## Escherichia coli rplC (Large ribosomal subunit protein uL3) [P60438]

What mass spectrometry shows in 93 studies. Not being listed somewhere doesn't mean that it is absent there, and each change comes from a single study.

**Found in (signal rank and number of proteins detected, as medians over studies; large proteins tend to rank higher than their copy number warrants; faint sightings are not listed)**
cultured cells (Escherichia coli with Escherichia virus T7) — no. 13 of 2700 (1 study)
cultured cells (Escherichia coli with Escherichia phage hildybeyeler) — no. 26 of 2400 (1 study)
biofilm — no. 46 of 2100 (2 studies, 20 to 73)
cultured cells (Escherichia coli with Eggerthella lenta) — no. 40 of 1300 (1 study)
adhered cells — no. 37 of 1000 (1 study)
cultured cells — no. 54 of 1600 (72 studies, middle half 36 to 95)
cultured cells (Escherichia coli with Piromyces finnis) — no. 54 of 1600 (1 study)
SNU-C5 cells (Homo sapiens with Escherichia coli) — no. 2400 of 9100 (1 study)

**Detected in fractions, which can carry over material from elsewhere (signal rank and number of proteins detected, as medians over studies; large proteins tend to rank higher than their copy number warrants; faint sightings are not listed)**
cultured cells, biomineralized gold nanoparticles — no. 1 of 230 (1 study)
colony biofilm, outer membrane and extracellular matrix — no. 8 of 610 (1 study)
cultured cells, 40S particles — no. 11 of 1000 (1 study)
cultured cells, 50S ribosomal particles — no. 12 of 860 (1 study)
cultured cells, OOPS interphase — no. 20 of 1100 (1 study)
cultured cells, membrane vesicles, gradient fraction 2 — no. 21 of 760 (1 study)
cultured cells, protein aggregates — no. 40 of 2400 (1 study)
cultured cells, ribosomes — no. 21 of 460 (2 studies, 13 to 29)
cultured cells, soluble high molecular weight fraction — no. 51 of 1800 (1 study)
cultured cells, 50S ribosomal subunits — no. 29 of 560 (1 study)
cultured cells, insoluble fraction — no. 49 of 1500 (4 studies, 31 to 56)
cultured cells, Tris-soluble fraction — no. 43 of 830 (1 study)
cultured cells, 30S ribosomal particles — no. 55 of 1000 (1 study)
cultured cells, membrane vesicles, gradient fraction 11 — no. 78 of 1900 (1 study)
cultured cells, membrane vesicles, gradient fraction 10 — no. 67 of 1100 (1 study)
cultured cells, membranes — no. 81 of 1600 (2 studies, 30 to 130)
cultured cells, soluble fraction — no. 96 of 2100 (1 study)
cultured cells, membrane vesicles — no. 91 of 1500 (1 study)
cultured cells, membrane vesicles, gradient fraction 8 — no. 120 of 2000 (1 study)
cultured cells, membrane vesicles, gradient fraction 3 — no. 120 of 1600 (1 study)
cultured cells, inclusion bodies — no. 130 of 1100 (1 study)
cultured cells, membrane vesicles, gradient fraction 7 — no. 170 of 2000 (1 study)
cultured cells, extracellular vesicles — no. 110 of 660 (2 studies, 70 to 140)
cultured cells, membrane vesicles, gradient fraction 6 — no. 220 of 2000 (1 study)
cultured cells, membrane vesicles, gradient fraction 5 — no. 250 of 2000 (1 study)
cultured cells, membrane vesicles, gradient fraction 4 — no. 250 of 2000 (1 study)
cultured cells, Tris/SDS-soluble fraction — no. 190 of 650 (1 study)
cultured cells, cell surface — no. 210 of 700 (1 study)
cultured cells, Tris/Triton X-100-soluble fraction — no. 230 of 820 (1 study)

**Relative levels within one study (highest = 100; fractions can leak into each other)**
fractions of cultured cells: membrane vesicles, gradient fraction 2 100, membrane vesicles, gradient fraction 11 41, membrane vesicles, gradient fraction 3 39, membrane vesicles, gradient fraction 10 38, down to membrane vesicles, gradient fraction 5 22
fractions of cultured cells: Tris-soluble fraction 100, Tris/SDS-soluble fraction 21, Tris/Triton X-100-soluble fraction 17

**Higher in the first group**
Escherichia coli K-12 cells growing in LB; 90 min outgrowth vs stationary phase (0 min): 4.5x (n=2)
Escherichia coli ATCC 25922 cells grown in LB to early stationary phase; corramycin (0.125x MIC) vs DMSO: 1.8x (n=4)
Escherichia coli cells grown in M9 minimal medium; glucose plus casamino acids vs glucose only, strain LY177: 1.6x (n=3)
cultured Escherichia coli K-12 MG1655 cells grown in LB broth; lyophilized vs flash-frozen cell pellets before bead-beating: 2.9x (n=5)
human SNU-C5 colorectal cancer cells; EPEC-0 infection (2 h) vs uninfected: 8.7x (n=2)
human SNU-C5 colorectal cancer cells; EPEC-1 infection (2 h) vs uninfected: 47x (n=2)
human SNU-C5 colorectal cancer cells; EPEC-2 infection (2 h) vs uninfected: 37x (n=2)
human SNU-C5 colorectal cancer cells; EPEC-1 TirAA infection (2 h) vs uninfected: 55x (n=2)

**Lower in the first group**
20S particles from sucrose gradients of Escherichia coli K-12 cells vs 30S ribosomal particles from sucrose gradients of Escherichia coli K-12 cells; 20S particles vs 30S particles, both in rneΔMTS strain: 12x (n=3)
OOPS interphase (protein-RNA adducts) from UV-cross-linked Escherichia coli K-12 DH5α cells grown in M9LB medium; exponential phase vs lag phase: 1.3x (n=3)
Escherichia coli cells grown in M9 minimal medium; strain LY177 vs strain BW25113, both in glucose: 2x (n=3)

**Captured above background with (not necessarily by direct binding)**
pull-downs from Escherichia coli MG1655 lysate with immobilized DXPS-ABP 1 adducts; DXPS-ABP 1 adduct pull-down vs biotin control: 2.6x (n=3, technical repeats)

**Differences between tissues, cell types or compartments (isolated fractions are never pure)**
Escherichia coli K-12 MG1655 cells grown in LB to early stationary phase; Tris/Triton X-100-soluble fraction vs Tris-soluble fraction: 3x lower (n=3)
Escherichia coli K-12 MG1655 cells grown in LB to early stationary phase; Tris/SDS-soluble fraction vs Tris-soluble fraction: 4.1x lower (n=3)
Escherichia coli cultured cells; outer membrane vesicles vs parent whole bacteria: 2.6x higher (n=3)